== CELE_ZK185.3 (Glycine N-acyltransferase-like protein), Caenorhabditis elegans ==

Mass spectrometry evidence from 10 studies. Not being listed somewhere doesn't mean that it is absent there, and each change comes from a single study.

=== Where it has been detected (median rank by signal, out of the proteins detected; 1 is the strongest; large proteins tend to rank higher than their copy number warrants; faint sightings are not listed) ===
• whole organism [rank 2300 of 4500 (2 studies, 2200 to 2300)]
• young adult [rank 2600 of 5400 (1 study)]
• whole body [rank 2700 of 5100 (4 studies, 2100 to 3300)]
• whole animal [rank 3800 of 6000 (1 study)]

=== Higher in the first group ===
• adult day 5 vs adult day 1, in single whole adult Caenorhabditis elegans worms: 1.8× (n=11)

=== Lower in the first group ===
• adult day 10 vs adult day 5, in single whole adult Caenorhabditis elegans worms: 1.7× (n=10)
• UV-B (60 mJ/cm2, 6 h) vs mock treatment, in whole L1 larvae of Caenorhabditis elegans (wild type N2): 1.5× (n=5)
• adult day 12 vs adult day 2, both control RNAi, in whole adult Caenorhabditis elegans worms fed E. coli HT115: 1.8× (n=5)